**Proteins in extracellular polymeric substances and vesicles secreted by cultured Lotmaria passim promastigotes**

Lotmaria passim is a flagellated trypanosomatid parasite that lives in the honeybee hindgut and has been linked to colony losses. In late-log culture its free-swimming promastigotes secrete extracellular polymeric substances (EPS) and extracellular vesicles, which appear to precede the formation of surface-attached multicellular biofilms of haptomonad cells. Here promastigotes were washed, left to secrete in serum-free medium, and the material in the filtered supernatant was pelleted by ultracentrifugation and analysed by LC-MS/MS.

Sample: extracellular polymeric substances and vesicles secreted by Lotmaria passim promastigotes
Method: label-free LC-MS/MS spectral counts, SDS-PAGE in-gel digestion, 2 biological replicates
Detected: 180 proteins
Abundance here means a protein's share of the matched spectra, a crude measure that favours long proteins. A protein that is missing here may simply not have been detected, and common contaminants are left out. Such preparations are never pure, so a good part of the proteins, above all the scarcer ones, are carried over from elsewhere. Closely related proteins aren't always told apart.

D-lyxose ketol-isomerase (A0A504XJJ5): 4.6%; Heat shock 70 kDa protein (A0A504XC31): 4%; Tubulin alpha chain (A0A504X7U4): 3.1%; phosphopyruvate hydratase (CGC20_38330): 2.7%; Heat shock protein-83 (HSP-83): 2.5%; Glycosyl hydrolases 32 N-terminal domain family protein (CGC21_5885): 2.3%; Elongation factor 2 (CGC20_29810): 2.2%; Elongation factor 1-alpha (LMJF_17_0080): 2.1%; Mitochondrial-type heat shock protein 70 (A0A504XAT7): 1.3%; Adenosylhomocysteinase (D3K115): 1.3%; AAA domain (Cdc48 subfamily) protein (A0A504XU00): 1.1%; Heat shock 70 kDa protein (CGC20_5105): 1.1%; Glucose-6-phosphate isomerase (Q2PDD4): 1.1%; ATP synthase subunit beta (A0A3Q8IFA8): 1%; phosphoenolpyruvate carboxykinase (ATP) (LdCL_270024300): 1%; Glyceraldehyde-3-phosphate dehydrogenase (LMJF_30_2980): 1%; AAA ATPase, CDC48 subfamily protein (CGC20_29215): 0.98%; Probable eukaryotic initiation factor 4A (LmjF.01.0770): 0.9%; Actin (CGC20_9630): 0.85%; Probable proton ATPase 1A (H1A): 0.85%; H(+)-transporting two-sector ATPase (LMJF_34_3670): 0.76%; 40S ribosomal protein S4 (A0A3Q8I8K3): 0.75%; Kinesin-like protein (A0A3S5H751): 0.72%; Ribosomal protein L3, putative (LdCL_320039200): 0.72%; threonine--tRNA ligase (A0A3S7X901): 0.67%; ADP-ribosylation factor-like protein 3 (E9ADU4): 0.65%; Vacuolar proton pump subunit B (CGC20_12865): 0.63%.
Calmodulin (B1PSN3): 0.63%; Glycogen synthase kinase 3, putative (CGC20_39580): 0.6%; ATP synthase F1, alpha subunit (A0A3S5H5I2): 0.6%; aspartate--tRNA ligase (CGC21_35050): 0.6%; Ribosomal protein L1a, putative (A0A3S5H7L0): 0.6%; Myosin head (Motor domain) family protein (A0A504XEC7): 0.58%; 60S ribosomal protein L7a (E9B949): 0.58%; DUF1935 domain-containing protein (A0A504XKD3): 0.58%; Isocitrate dehydrogenase (LMJF_10_0290): 0.56%; Small ribosomal subunit protein uS5 (A0A6J8F8K0): 0.53%; Ribosomal protein S30 family protein (CGC20_7360): 0.52%; Phosphoglycerate kinase, cytosolic (PGKB): 0.5%; Chaperonin HSP60, mitochondrial (A0A3Q8IVZ2): 0.5%; Proteasome_alpha_7_subunit_putative/GeneDB:LmjF.2 7.0190 (A0A6J8FFT5): 0.48%; Serine/threonine-protein phosphatase (A0A3S5H5F8): 0.48%; Heat shock protein 110, putative (E9BDW6): 0.47%; Bifunctional dihydrofolate reductase-thymidylate synthase (LdCL_060014000): 0.47%; Phosphotransferase (HK): 0.46%, detected in 1 of 2; Superoxide dismutase [Mn], mitochondrial (SOD2) from Saccharomyces cerevisiae: 0.46%, detected in 1 of 2; NADP-specific glutamate dehydrogenase 1 (GDH1) from Saccharomyces cerevisiae: 0.46%, detected in 1 of 2; ABC-2 type transporter family protein (CGC20_30315): 0.45%; 60S ribosomal protein L10, putative (A0A3S5H5C4): 0.45%; Serine/threonine-protein phosphatase (A0A504X8Q8): 0.45%; Probable eukaryotic initiation factor 4A (A0A3Q8IF94): 0.45%; RuvB-like helicase (CGC21_26500): 0.45%, detected in 1 of 2; 14-3-3 family protein (A0A504WYN5): 0.43%; 40S ribosomal protein S24 (A0A504WZJ3): 0.43%.
40S ribosomal protein S16, putative (E9BI96): 0.43%; 40S ribosomal protein S15A, putative (E9BAV6): 0.43%; 14-3-3 family protein (A0A504XAR3): 0.43%; Proteasome subunit alpha type (A0A3Q8IB07): 0.43%; NADH:flavin oxidoreductase / NADH oxidase family protein (CGC20_23565): 0.42%; Myosin light chain 1/3, skeletal muscle isoform (Myl1) from Mus musculus: 0.41%, detected in 1 of 2; Probable eukaryotic initiation factor 4A (A0A3Q8IEU7): 0.4%; Fumarate hydratase 2 (FH2): 0.4%; plant cystathionine gamma-synthase (A0A3S7X9N0): 0.4%; T-complex protein 1 subunit eta (A0A3Q8IFF2): 0.4%; 60S ribosomal protein L7 family protein (A0A504XVT8): 0.4%; C2 domain family protein (CGC20_3820): 0.4%; Vesicle-fusing ATPase (A0A3Q8IKK0): 0.4%; non-specific serine/threonine protein kinase (LMJF_35_1010): 0.38%; MIT domain-containing protein 1 (A0A3S7X2R4): 0.38%; Glucose-regulated protein 78, putative (A0A3S7X1F5): 0.38%; Pyruvate kinase (A0A6J8FLT6): 0.38%; glycine--tRNA ligase (A0A3Q8IPA6): 0.38%; glutamine synthetase (A0A142DUP5): 0.37%, detected in 1 of 2; Malic enzyme (CGC21_16020): 0.37%, detected in 1 of 2; Glucose-6-phosphate 1-dehydrogenase (g6pdh): 0.35%; Putative small myristoylated protein-3 (SMP-3): 0.35%; Ras family protein (CGC20_35660): 0.35%; Small ribosomal subunit protein uS2 (LmjF36.5010): 0.35%; Small ribosomal subunit protein uS10 (A0A504Y2G2): 0.35%; 60S ribosomal protein L2, putative (A0A3Q8ILT7): 0.35%; Hypothetical_protein_conserved (CGC21_9230): 0.35%.
ADP-ribosylation factor (A0A3S7X4X3): 0.35%; Ubiquitin-ribosomal protein eL40 fusion protein (UB-EP52): 0.33%; Propionyl-CoA carboxylase beta chain, mitochondrial (E9BK65): 0.33%; Eukaryotic translation initiation factor 5A (A4GVE9): 0.32%; Protein kinase domain family protein (A0A3Q8IU22): 0.32%; 60S ribosomal protein L21, putative (A0A3Q8ICH0): 0.32%; Nucleoside diphosphate kinase (A0A3S7X5X3): 0.32%; isoleucine--tRNA ligase (A0A6J8FPV3): 0.32%; Protein phosphatase 2C family protein (A0A3S7WZ14): 0.32%; 40S ribosomal protein S3 (A0A504XGS2): 0.32%; Plakophilin-1 (PKP1) from Homo sapiens: 0.31%, detected in 1 of 2; proline--tRNA ligase (A0A3S7WV15): 0.3%; non-specific serine/threonine protein kinase (A0A3S7WZA2): 0.3%; Putative IgE-dependent histamine-releasing factor (LMJF_24_1500): 0.3%; Protein kinase domain family protein (A0A504XLV8): 0.3%; Proteasome subunit beta (CGC20_14015): 0.3%; 26S proteasome subunit P45 family protein (A0A3S7WRY0): 0.3%; Heat shock protein 83-1 (HSP83-2): 0.3%; 40S ribosomal protein S18, putative (E9BTF9): 0.28%; Mitogen-activated protein kinase (A0A3S7WR45): 0.27%; Serine/threonine-protein phosphatase (A0A3S7X190): 0.27%; ABC transporter family protein (CGC21_24500): 0.27%; Mitogen activated protein kinase, putative (A0A3Q8ITZ9): 0.27%; Mitogen-activated protein kinase 10, putative (A0A3Q8IH39): 0.27%; 26S proteasome subunit P45 family protein (A0A504XA60): 0.27%; argininosuccinate synthase (A0A3Q8IBM4): 0.27%; Fructose-bisphosphate aldolase (CGC21_12970): 0.27%.
non-specific serine/threonine protein kinase (CGC20_39420): 0.27%; 60S_ribosomal_protein_L17_putative/GeneDB:LmjF.24.0040 (A0A504XD69): 0.27%; Autophagy-related protein (CGC21_19145): 0.27%; 3',5'-cyclic-nucleotide phosphodiesterase 1 (PDE1) from Saccharomyces cerevisiae: 0.26%, detected in 1 of 2; Pyruvate, phosphate dikinase (LMJF_11_1000): 0.26%, detected in 1 of 2; Junction plakoglobin (JUP) from Homo sapiens: 0.26%, detected in 1 of 2; Myosin-binding protein C, fast-type (Mybpc2) from Mus musculus: 0.26%, detected in 1 of 2; 60S ribosomal protein L36, Putative (A0A3Q8IDW6): 0.25%; Serine/threonine-protein phosphatase (CGC21_25770): 0.25%; Putative tRNA binding domain family protein (A0A504XQP7): 0.25%; HEAT repeat family protein (A0A504XXF3): 0.25%; WD_domain_G-beta_repeat_putative/Pfam:PF00400 (A0A6J8F379): 0.25%; 60S ribosomal subunit protein L31, putative (A0A3Q8IJL7): 0.25%; Large ribosomal subunit protein eL14 (RPL14): 0.25%; S-adenosylmethionine synthase (A0A3Q8IG44): 0.25%; Alanine--tRNA ligase (LMJF_22_1540): 0.25%; Calpain cysteine protease family protein (A0A504XEX2): 0.25%; 9,11-endoperoxide prostaglandin H2 reductase (P100/11E): 0.25%; 19S proteasome non-atpase subunit 8 (A0A3S5H7R2): 0.23%; Tetratricopeptide repeat domain protein (LMJF_04_0420): 0.23%; cysteine synthase (LMJF_36_3590): 0.23%; Farnesyl pyrophosphate synthase (Q0GKD7): 0.23%; Small ribosomal subunit protein eS1 (LmjF.35.0400): 0.23%; 19S proteasome regulatory subunit (A0A3Q8IJS0): 0.23%; CCT-beta (A0A3S7X0N9): 0.23%; Obg-like ATPase 1 (A0A3S7X112): 0.23%; Small ribosomal subunit protein RACK1 (Q25306): 0.23%.
Aconitate hydratase (E9BDN2): 0.23%; Proteasome subunit family protein (A0A504XWY9): 0.23%; Small ribosomal subunit protein uS4 (CGC20_1155): 0.22%, detected in 1 of 2; Amino acid permease family protein (CGC21_7670): 0.22%, detected in 1 of 2; arginine--tRNA ligase (CGC20_32720): 0.22%, detected in 1 of 2; H/ACA ribonucleoprotein complex subunit 2 (CGC20_30540): 0.22%, detected in 1 of 2; 60S ribosomal protein L13, putative (LdCL_290031800): 0.22%, detected in 1 of 2; Proteasome subunit alpha type (LdCL_360022200): 0.22%, detected in 1 of 2; Ornithine decarboxylase, putative (CGC20_23970): 0.22%, detected in 1 of 2; Myosin regulatory light chain 11 (MYL11) from Homo sapiens: 0.2%, detected in 1 of 2; Serine protease inhibitor Kazal-type 5 (SPINK5) from Homo sapiens: 0.2%, detected in 1 of 2; Troponin T, fast skeletal muscle (Tnnt3) from Mus musculus: 0.2%, detected in 1 of 2; Succinyl-CoA:3-ketoacid-coenzyme A transferase (LMJF_33_2340): 0.2%, detected in 1 of 2; ATP phosphoribosyltransferase (HIS1) from Saccharomyces cerevisiae: 0.2%, detected in 1 of 2; Tropomyosin alpha-1 chain (TPM1) from Homo sapiens: 0.2%, detected in 1 of 2; non-specific serine/threonine protein kinase (LMJF_36_1520): 0.2%, detected in 1 of 2; mannose-1-phosphate guanylyltransferase (A0A3Q8IEE8): 0.2%; glutamine--tRNA ligase (A0A3Q8IA66): 0.2%; RNA recognition motif family protein (A0A3Q8IF50): 0.2%; 60S ribosomal protein L35, putative (E9BIP6): 0.2%; non-specific serine/threonine protein kinase (CGC20_24780): 0.2%; Peptidyl-prolyl cis-trans isomerase (CGC20_26780): 0.2%; Snf7, putative (A0A3S5H7H9): 0.2%; Kinesin-like protein (A0A504X8P0): 0.2%; Prefoldin subunit 3 (A0A3Q8IC74): 0.2%; Putative 40S ribosomal protein S13 (LMJF_19_0390): 0.2%; Transaldolase (CGC20_36600): 0.18%.
Putative calpain-like cysteine peptidase (LMJF_20_1190): 0.18%; Kinesin motor domain family protein (A0A504XCU5): 0.18%; ADP/ATP translocase (A7LBL5): 0.18%; Triosephosphate isomerase (LMJF_24_0850): 0.18%; fumarate reductase (NADH) (LMJF_35_1180): 0.18%; methionine--tRNA ligase (A0A504Y1G6): 0.18%; Threonine synthase (A0A3Q8II85): 0.18%; Annexin A2 (ANXA2) from Homo sapiens: 0.15%, detected in 1 of 2; V-set and immunoglobulin domain-containing protein 8 (VSIG8) from Homo sapiens: 0.15%, detected in 1 of 2; Putative 40S ribosomal protein S27-1 (LMJF_36_3750): 0.15%, detected in 1 of 2; Putative elongation factor Tu (LMJF_18_0740): 0.15%, detected in 1 of 2; Small ribosomal subunit protein eS6 (RPS6): 0.15%, detected in 1 of 2; Leucine-rich repeat-containing protein 15 (LRRC15) from Homo sapiens: 0.15%, detected in 1 of 2; propionyl-CoA carboxylase (LMJF_01_0050): 0.15%, detected in 1 of 2; methylmalonyl-CoA mutase (LMJF_27_0300): 0.15%, detected in 1 of 2; Flavoprotein-like protein YCP4 (YCP4) from Saccharomyces cerevisiae: 0.15%, detected in 1 of 2; Putative 40S ribosomal protein S10 (LMJF_36_0980): 0.15%, detected in 1 of 2; Putative ribonucleoprotein p18, mitochondrial (LMJF_15_0280): 0.15%, detected in 1 of 2.

Chaperones (cytosolic and mitochondrial HSP70, HSP83, HSP110, HSP60), translation elongation factors, tubulin and glycolytic or gluconeogenic enzymes such as enolase, glucose-6-phosphate isomerase, GAPDH, phosphoglycerate kinase and PEP carboxykinase are prominent, a pattern typical of trypanosomatid vesicle cargo. The glycosyl hydrolase family 32 protein belongs to the family of beta-fructofuranosidases (sucrose-hydrolysing invertases). Values are each protein's share of the sample's spectral counts, not absolute amounts. The pellet is a crude ultracentrifugation fraction, and many identifications rest on sequences from related Leishmania species, so some cytosolic and ribosomal proteins may come from lysed cells.